== Pseudomonas aeruginosa POTRA domain-containing protein (PA0040) ==

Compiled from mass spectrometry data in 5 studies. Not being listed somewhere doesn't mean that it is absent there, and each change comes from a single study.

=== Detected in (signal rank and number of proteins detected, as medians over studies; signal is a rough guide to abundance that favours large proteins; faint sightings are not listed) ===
cultured cells (Pseudomonas aeruginosa with Pseudomonas phage phiKZ) — no. 960 of 3300 (1 study)
cultured cells — no. 1600 of 3000 (4 studies, 890 to 2300)

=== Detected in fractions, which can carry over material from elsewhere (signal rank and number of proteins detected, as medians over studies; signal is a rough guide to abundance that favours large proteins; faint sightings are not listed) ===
cultured cells, membranes — no. 120 of 430 (1 study)

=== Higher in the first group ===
carbenicillin (4 h) vs untreated 4 h control, in Pseudomonas aeruginosa clinical isolate LESB58 grown in cation-adjusted Mueller-Hinton broth: 9.2x (n=4)
carbenicillin (4 h) vs untreated 4 h control, in Pseudomonas aeruginosa clinical isolate LESlike1 grown in cation-adjusted Mueller-Hinton broth: 5.2x (n=4)
oxaborole-resistant mutant 10 vs wild type, in Pseudomonas aeruginosa cultured in LB medium to early stationary phase: 1.6x (n=4)